Fads3 (Fatty acid desaturase 3), Rattus norvegicus

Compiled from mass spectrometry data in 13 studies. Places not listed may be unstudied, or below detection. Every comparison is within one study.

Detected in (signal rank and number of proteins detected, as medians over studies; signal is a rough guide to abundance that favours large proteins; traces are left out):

astrocytes  rank 1500 of 3700 (1 study)
atrial cardiomyocytes  rank 1800 of 4400 (1 study)
cardiac fibroblasts  rank 1800 of 2800 (1 study)
cardiomyocytes  rank 2400 of 4000 (3 studies, 1600 to 2800)
left ventricle  rank 3100 of 5400 (1 study)
heart  rank 3100 of 5500 (2 studies, 2400 to 3800)
cultured neuronal cells  rank 3400 of 6300 (1 study)
right atrium  rank 3300 of 5700 (1 study)
left atrium  rank 3300 of 5600 (1 study)
right ventricle  rank 3500 of 5300 (1 study)
bone marrow mesenchymal stromal cells  rank 4800 of 7300 (1 study)
INS-1E cells  rank 6100 of 10000 (1 study)

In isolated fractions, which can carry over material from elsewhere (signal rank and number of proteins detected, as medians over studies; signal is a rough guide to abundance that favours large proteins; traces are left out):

L6 myoblasts, membranes  rank 1300 of 6200 (1 study)

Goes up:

angiotumoroid (tumor cells plus microvascular fragments) vs microvascular fragment spheroid, in angiotumoroids of primary rat breast tumor cells co-cultured with adipose-derived microvascular fragments in low-attachment culture vs spheroids of rat adipose-derived microvascular fragments grown in low-attachment culture: 2× (n=4)

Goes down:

3 days of differentiation vs undifferentiated myoblasts, in membrane-enriched fraction of rat L6 myoblast cell line differentiated into myotubes: 1.3× (n=3)
7-day myotubes vs undifferentiated myoblasts, in membrane-enriched fraction of rat L6 myoblast cell line differentiated into myotubes: 1.6× (n=3)

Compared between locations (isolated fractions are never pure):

membrane fraction vs total lysate, in Rattus norvegicus INS-1E cells: 2× higher (n=3)